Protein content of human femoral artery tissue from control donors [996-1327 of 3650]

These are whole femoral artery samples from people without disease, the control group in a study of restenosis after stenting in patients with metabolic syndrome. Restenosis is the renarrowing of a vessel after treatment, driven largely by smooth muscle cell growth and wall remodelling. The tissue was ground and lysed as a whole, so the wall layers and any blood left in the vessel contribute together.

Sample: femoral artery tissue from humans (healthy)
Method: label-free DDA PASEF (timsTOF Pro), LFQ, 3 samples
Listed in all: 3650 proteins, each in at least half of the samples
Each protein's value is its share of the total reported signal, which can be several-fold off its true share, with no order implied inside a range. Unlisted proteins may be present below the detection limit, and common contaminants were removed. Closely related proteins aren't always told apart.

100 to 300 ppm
{"symbol": "ACIN1", "accession": "Q9UKV3"}
{"symbol": "ACTR1B", "accession": "P42025"}
{"symbol": "ADD1", "accession": "P35611"}
{"symbol": "AP2M1", "accession": "Q96CW1"}
{"symbol": "ARF6", "accession": "P62330"}
{"symbol": "ATP5PB", "accession": "P24539"}
{"symbol": "BLVRA", "accession": "P53004"}
{"symbol": "CAST", "accession": "P20810"}
{"symbol": "CBX3", "accession": "Q13185"}
{"symbol": "CLCC1", "accession": "Q96S66"}
{"symbol": "CMPK1", "accession": "P30085"}
{"symbol": "COPB2", "accession": "P35606"}
{"symbol": "CORO1A", "accession": "P31146"}
{"symbol": "CORO7", "accession": "P57737"}
{"symbol": "CRK", "accession": "P46108"}
{"symbol": "CTSG", "accession": "P08311"}
{"symbol": "DARS1", "accession": "P14868"}
{"symbol": "DNPEP", "accession": "Q9ULA0"}
{"symbol": "DYNC1LI2", "accession": "O43237"}
{"symbol": "DYNLRB1/DYNLRB2", "accession": "Q9NP97"}
{"symbol": "EIF4A1", "accession": "P60842"}
{"symbol": "ERP29", "accession": "P30040"}
{"symbol": "G3BP2", "accession": "Q9UN86"}
{"symbol": "GET3", "accession": "O43681"}
{"symbol": "GOT1", "accession": "P17174"}
{"symbol": "HIBADH", "accession": "P31937"}
{"symbol": "HNRNPF", "accession": "P52597"}
{"symbol": "HSPA4", "accession": "P34932"}
{"symbol": "ILF3", "accession": "Q12906"}
{"symbol": "ITGA8", "accession": "P53708"}
{"symbol": "ITIH3", "accession": "Q06033"}
{"symbol": "ITIH5", "accession": "Q86UX2"}
{"symbol": "KIF5B", "accession": "P33176"}
{"symbol": "KPNB1", "accession": "Q14974"}
{"symbol": "LAMA4", "accession": "Q16363"}
{"symbol": "MMP12", "accession": "P39900"}
{"symbol": "MYO1B", "accession": "O43795"}
{"symbol": "NDUFAB1", "accession": "O14561"}
{"symbol": "NENF", "accession": "Q9UMX5"}
{"symbol": "NME1", "accession": "P15531"}
{"symbol": "NPTN", "accession": "Q9Y639"}
{"symbol": "OGDH", "accession": "Q02218"}
{"symbol": "OLFML1", "accession": "Q6UWY5"}
{"symbol": "OTUB1", "accession": "Q96FW1"}
{"symbol": "PABPC1/PABPC3", "accession": "P11940"}
{"symbol": "PGLS", "accession": "O95336"}
{"symbol": "PICALM", "accession": "Q13492"}
{"symbol": "PLCD1", "accession": "P51178"}
{"symbol": "PLXDC2", "accession": "Q6UX71"}
{"symbol": "PPA1", "accession": "Q15181"}
{"symbol": "PPP6R2", "accession": "O75170"}
{"symbol": "PSMA4", "accession": "P25789"}
{"symbol": "PSMB4", "accession": "P28070"}
{"symbol": "PYGL", "accession": "P06737"}
{"symbol": "QDPR", "accession": "P09417"}
{"symbol": "RBMX/RBMXL2", "accession": "P38159"}
{"symbol": "REEP5", "accession": "Q00765"}
{"symbol": "ROCK1", "accession": "Q13464"}
{"symbol": "RPL28", "accession": "P46779"}
{"symbol": "RPL7", "accession": "P18124"}
{"symbol": "RPS3A", "accession": "P61247"}
{"symbol": "RPS6", "accession": "P62753"}
{"symbol": "SAMHD1", "accession": "Q9Y3Z3"}
{"symbol": "SCARB2", "accession": "Q14108"}
{"symbol": "SEC23A", "accession": "Q15436"}
{"symbol": "SEPTIN10", "accession": "Q9P0V9"}
{"symbol": "SLC25A5", "accession": "P05141"}
{"symbol": "SNX1", "accession": "Q13596"}
{"symbol": "SNX3", "accession": "O60493"}
{"symbol": "SURF4", "accession": "O15260"}
{"symbol": "UBE2I", "accession": "P63279"}
{"symbol": "UQCRFS1/UQCRFS1P1", "accession": "P47985"}

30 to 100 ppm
{"gene": "ABI1", "accession": "Q8IZP0"}
{"gene": "ACAA2", "accession": "P42765"}
{"gene": "ACADVL", "accession": "P49748"}
{"gene": "ADGRE5", "accession": "P48960"}
{"gene": "AFG3L2", "accession": "Q9Y4W6"}
{"gene": "AGRN", "accession": "O00468"}
{"gene": "AIF1L", "accession": "Q9BQI0"}
{"gene": "AKR1C1", "accession": "Q04828"}
{"gene": "ALAD", "accession": "P13716"}
{"gene": "ALCAM", "accession": "Q13740"}
{"gene": "ALDH6A1", "accession": "Q02252"}
{"gene": "ALYREF", "accession": "Q86V81"}
{"gene": "ANP32A", "accession": "P39687"}
{"gene": "AP2B1", "accession": "P63010"}
{"gene": "APEX1", "accession": "P27695"}
{"gene": "APMAP", "accession": "Q9HDC9"}
{"gene": "APOF", "accession": "Q13790"}
{"gene": "APPL1", "accession": "Q9UKG1"}
{"gene": "ARFGEF2", "accession": "Q9Y6D5"}
{"gene": "ARL3", "accession": "P36405"}
{"gene": "ARPC5L", "accession": "Q9BPX5"}
{"gene": "ATP5MK", "accession": "Q96IX5"}
{"gene": "ATP5PF", "accession": "P18859"}
{"gene": "ATP6V1A", "accession": "P38606"}
{"gene": "ATP6V1E1", "accession": "P36543"}
{"gene": "ATP6V1G1", "accession": "O75348"}
{"gene": "BAG2", "accession": "O95816"}
{"gene": "BAG3", "accession": "O95817"}
{"gene": "BOLA2", "accession": "Q9H3K6"}
{"gene": "BPNT1", "accession": "O95861"}
{"gene": "C1QBP", "accession": "Q07021"}
{"gene": "C4BPB", "accession": "P20851"}
{"gene": "CARHSP1", "accession": "Q9Y2V2"}
{"gene": "CBR3", "accession": "O75828"}
{"gene": "CCN5", "accession": "O76076"}
{"gene": "CCT5", "accession": "P48643"}
{"gene": "CD109", "accession": "Q6YHK3"}
{"gene": "CDC37", "accession": "Q16543"}
{"gene": "CDS2", "accession": "O95674"}
{"gene": "CISD1", "accession": "Q9NZ45"}
{"gene": "CLTA", "accession": "P09496"}
{"gene": "CMBL", "accession": "Q96DG6"}
{"gene": "CNP", "accession": "P09543"}
{"gene": "COMP", "accession": "P49747"}
{"gene": "COPB1", "accession": "P53618"}
{"gene": "COPG1", "accession": "Q9Y678"}
{"gene": "COX5A", "accession": "P20674"}
{"gene": "COX6B1", "accession": "P14854"}
{"gene": "COX7A2", "accession": "P14406"}
{"gene": "CPA3", "accession": "P15088"}
{"gene": "CPXM2", "accession": "Q8N436"}
{"gene": "CTPS1", "accession": "P17812"}
{"gene": "CTSC", "accession": "P53634"}
{"gene": "CUL1", "accession": "Q13616"}
{"gene": "CXCL12", "accession": "P48061"}
{"gene": "CYC1", "accession": "P08574"}
{"gene": "DAD1", "accession": "P61803"}
{"gene": "DBN1", "accession": "Q16643"}
{"gene": "DDAH1", "accession": "O94760"}
{"gene": "DDB1", "accession": "Q16531"}
{"gene": "DLAT", "accession": "P10515"}
{"gene": "DLG1", "accession": "Q12959"}
{"gene": "DNAJB4", "accession": "Q9UDY4"}
{"gene": "DPP3", "accession": "Q9NY33"}
{"gene": "DST", "accession": "Q03001"}
{"gene": "DYSF", "accession": "O75923"}
{"gene": "ECH1", "accession": "Q13011"}
{"gene": "EDIL3", "accession": "O43854"}
{"gene": "EIF1/EIF1B", "accession": "P41567"}
{"gene": "EIF3B", "accession": "P55884"}
{"gene": "EIF3L", "accession": "Q9Y262"}
{"gene": "EIF6", "accession": "P56537"}
{"gene": "ELN", "accession": "P15502"}
{"gene": "EMD", "accession": "P50402"}
{"gene": "ENAH", "accession": "Q8N8S7"}
{"gene": "EPDR1", "accession": "Q9UM22"}
{"gene": "ERP44", "accession": "Q9BS26"}
{"gene": "ESYT2", "accession": "A0FGR8"}
{"gene": "EWSR1", "accession": "Q01844"}
{"gene": "FAH", "accession": "P16930"}
{"gene": "FAM114A1", "accession": "Q8IWE2"}
{"gene": "FAM162A", "accession": "Q96A26"}
{"gene": "FGL2", "accession": "Q14314"}
{"gene": "FIS1", "accession": "Q9Y3D6"}
{"gene": "FLNB", "accession": "O75369"}
{"gene": "FLOT1", "accession": "O75955"}
{"gene": "FRZB", "accession": "Q92765"}
{"gene": "GAA", "accession": "P10253"}
{"gene": "GARS1", "accession": "P41250"}
{"gene": "GATD3", "accession": "P0DPI2"}
{"gene": "GNAQ", "accession": "P50148"}
{"gene": "GPC4", "accession": "O75487"}
{"gene": "GPLD1", "accession": "P80108"}
{"gene": "GPS1", "accession": "Q13098"}
{"gene": "GRB2", "accession": "P62993"}
{"gene": "GSTM4", "accession": "Q03013"}
{"gene": "GTPBP1", "accession": "O00178"}
{"gene": "HAAO", "accession": "P46952"}
{"gene": "HAGH", "accession": "Q16775"}
{"gene": "HDAC2", "accession": "Q92769"}
{"gene": "HDGFL3", "accession": "Q9Y3E1"}
{"gene": "HEBP1", "accession": "Q9NRV9"}
{"gene": "HP1BP3", "accession": "Q5SSJ5"}
{"gene": "HSPB8", "accession": "Q9UJY1"}
{"gene": "IGHV3-49", "accession": "A0A0A0MS15"}
{"gene": "IGLV3-10", "accession": "A0A075B6K4"}
{"gene": "ILF2", "accession": "Q12905"}
{"gene": "ITGA3", "accession": "P26006"}
{"gene": "ITGB5", "accession": "P18084"}
{"gene": "KHDRBS1", "accession": "Q07666"}
{"gene": "KHSRP", "accession": "Q92945"}
{"gene": "LAMB1", "accession": "P07942"}
{"gene": "LIMS4/LIMS3", "accession": "P0CW20"}
{"gene": "LRRC59", "accession": "Q96AG4"}
{"gene": "MAMDC2", "accession": "Q7Z304"}
{"gene": "MATR3", "accession": "P43243"}
{"gene": "MB", "accession": "P02144"}
{"gene": "MGP", "accession": "P08493"}
{"gene": "MGST1", "accession": "P10620"}
{"gene": "MOB1A/MOB1B", "accession": "Q9H8S9"}
{"gene": "MSRB3", "accession": "Q8IXL7"}
{"gene": "MST1", "accession": "P26927"}
{"gene": "MT-ATP8", "accession": "P03928"}
{"gene": "MT1X", "accession": "P80297"}
{"gene": "MTOR", "accession": "P42345"}
{"gene": "MYDGF", "accession": "Q969H8"}
{"gene": "NAGK", "accession": "Q9UJ70"}
{"gene": "NAMPT", "accession": "P43490"}
{"gene": "NAP1L1", "accession": "P55209"}
{"gene": "NAPA", "accession": "P54920"}
{"gene": "NDUFA5", "accession": "Q16718"}
{"gene": "NDUFV2", "accession": "P19404"}
{"gene": "NES", "accession": "P48681"}
{"gene": "NIPSNAP3A", "accession": "Q9UFN0"}
{"gene": "NIT2", "accession": "Q9NQR4"}
{"gene": "NTN1", "accession": "O95631"}
{"gene": "NUBP2", "accession": "Q9Y5Y2"}
{"gene": "NUDC", "accession": "Q9Y266"}
{"gene": "OCC1", "accession": "Q8TAD7"}
{"gene": "OLA1", "accession": "Q9NTK5"}
{"gene": "OXSR1", "accession": "O95747"}
{"gene": "PA2G4", "accession": "Q9UQ80"}
{"gene": "PACSIN2", "accession": "Q9UNF0"}
{"gene": "PAICS", "accession": "P22234"}
{"gene": "PALM2AKAP2", "accession": "Q9Y2D5"}
{"gene": "PCYT2", "accession": "Q99447"}
{"gene": "PDHA1", "accession": "P08559"}
{"gene": "PDXK", "accession": "O00764"}
{"gene": "PEF1", "accession": "Q9UBV8"}
{"gene": "PEPD", "accession": "P12955"}
{"gene": "PGM2", "accession": "Q96G03"}
{"gene": "PIN1", "accession": "Q13526"}
{"gene": "PITHD1", "accession": "Q9GZP4"}
{"gene": "POFUT2", "accession": "Q9Y2G5"}
{"gene": "PPP1R7", "accession": "Q15435"}
{"gene": "PRDX4", "accession": "Q13162"}
{"gene": "PRPS1", "accession": "P60891"}
{"gene": "PSAP", "accession": "P07602"}
{"gene": "PSMA1", "accession": "P25786"}
{"gene": "PSMA2", "accession": "P25787"}
{"gene": "PSMA3", "accession": "P25788"}
{"gene": "PSMB5", "accession": "P28074"}
{"gene": "PSMB7", "accession": "Q99436"}
{"gene": "PSMC1", "accession": "P62191"}
{"gene": "PSMC2", "accession": "P35998"}
{"gene": "PSMC6", "accession": "P62333"}
{"gene": "PSMD1", "accession": "Q99460"}
{"gene": "PSMD13", "accession": "Q9UNM6"}
{"gene": "PSMD3", "accession": "O43242"}
{"gene": "PSMD4", "accession": "P55036"}
{"gene": "PSMD9", "accession": "O00233"}
{"gene": "PSME2", "accession": "Q9UL46"}
{"gene": "PTPA", "accession": "Q15257"}
{"gene": "PXDN", "accession": "Q92626"}
{"gene": "PYGM", "accession": "P11217"}
{"gene": "QSOX1", "accession": "O00391"}
{"gene": "RAB18", "accession": "Q9NP72"}
{"gene": "RAB23", "accession": "Q9ULC3"}
{"gene": "RAB5A", "accession": "P20339"}
{"gene": "RAD23B", "accession": "P54727"}
{"gene": "RARRES2", "accession": "Q99969"}
{"gene": "RBBP9", "accession": "O75884"}
{"gene": "RBM3", "accession": "P98179"}
{"gene": "RBP1", "accession": "P09455"}
{"gene": "RNASE4", "accession": "P34096"}
{"gene": "RPE", "accession": "Q96AT9"}
{"gene": "RPL17", "accession": "P18621"}
{"gene": "RPL18A", "accession": "Q02543"}
{"gene": "RPL27A", "accession": "P46776"}
{"gene": "RPL32", "accession": "P62910"}
{"gene": "RPL36", "accession": "Q9Y3U8"}
{"gene": "RPS10/RPS10P5", "accession": "P46783"}
{"gene": "RPS13", "accession": "P62277"}
{"gene": "RPS15A", "accession": "P62244"}
{"gene": "RPS2", "accession": "P15880"}
{"gene": "RPS21", "accession": "P63220"}
{"gene": "RPS9", "accession": "P46781"}
{"gene": "RTCB", "accession": "Q9Y3I0"}
{"gene": "RTN1", "accession": "Q16799"}
{"gene": "SARS1", "accession": "P49591"}
{"gene": "SBSPON", "accession": "Q8IVN8"}
{"gene": "SDCBP", "accession": "O00560"}
{"gene": "SEPTIN8", "accession": "Q92599"}
{"gene": "SERPINA10", "accession": "Q9UK55"}
{"gene": "SERPINA6", "accession": "P08185"}
{"gene": "SERPINE2", "accession": "P07093"}
{"gene": "SET/SETSIP", "accession": "Q01105"}
{"gene": "SFXN3", "accession": "Q9BWM7"}
{"gene": "SGCE", "accession": "O43556"}
{"gene": "SKP1", "accession": "P63208"}
{"gene": "SLC25A11", "accession": "Q02978"}
{"gene": "SLC44A2", "accession": "Q8IWA5"}
{"gene": "SLC4A1", "accession": "P02730"}
{"gene": "SNRPD3", "accession": "P62318"}
{"gene": "SNX12", "accession": "Q9UMY4"}
{"gene": "SNX2", "accession": "O60749"}
{"gene": "SNX5", "accession": "Q9Y5X3"}
{"gene": "SNX6", "accession": "Q9UNH7"}
{"gene": "SORD", "accession": "Q00796"}
{"gene": "SPP2", "accession": "Q13103"}
{"gene": "SPR", "accession": "P35270"}
{"gene": "SRSF1", "accession": "Q07955"}
{"gene": "SRSF3", "accession": "P84103"}
{"gene": "SRSF4/SRSF6", "accession": "Q08170"}
{"gene": "SSB", "accession": "P05455"}
{"gene": "SSH3", "accession": "Q8TE77"}
{"gene": "SSR4", "accession": "P51571"}
{"gene": "STAM2", "accession": "O75886"}
{"gene": "STAMBP", "accession": "O95630"}
{"gene": "STEAP4", "accession": "Q687X5"}
{"gene": "STRAP", "accession": "Q9Y3F4"}
{"gene": "SUB1", "accession": "P53999"}
{"gene": "SUCLA2", "accession": "Q9P2R7"}
{"gene": "SUCLG1", "accession": "P53597"}
{"gene": "SUN2", "accession": "Q9UH99"}
{"gene": "TCP1", "accession": "P17987"}
{"gene": "TIMP3", "accession": "P35625"}
{"gene": "TKFC", "accession": "Q3LXA3"}
{"gene": "TMED7", "accession": "Q9Y3B3"}
{"gene": "TNKS1BP1", "accession": "Q9C0C2"}
{"gene": "TOLLIP", "accession": "Q9H0E2"}
{"gene": "TOR1AIP1", "accession": "Q5JTV8"}
{"gene": "TRIM28", "accession": "Q13263"}
{"gene": "TWF1", "accession": "Q12792"}
{"gene": "TYMP", "accession": "P19971"}
{"gene": "UBE2D3/UBE2D2", "accession": "P61077"}
{"gene": "UBE2M", "accession": "P61081"}
{"gene": "UBQLN1", "accession": "Q9UMX0"}
{"gene": "UBXN1", "accession": "Q04323"}
{"gene": "UCHL3", "accession": "P15374"}
{"gene": "UFM1", "accession": "P61960"}
{"gene": "UGDH", "accession": "O60701"}
{"gene": "UQCR10", "accession": "Q9UDW1"}
{"gene": "USP14", "accession": "P54578"}
{"gene": "USP9X", "accession": "Q93008"}
{"gene": "UTRN", "accession": "P46939"}
{"gene": "VPS29", "accession": "Q9UBQ0"}
{"gene": "VPS4B", "accession": "O75351"}
{"gene": "VPS50", "accession": "Q96JG6"}
{"gene": "VWF", "accession": "P04275"}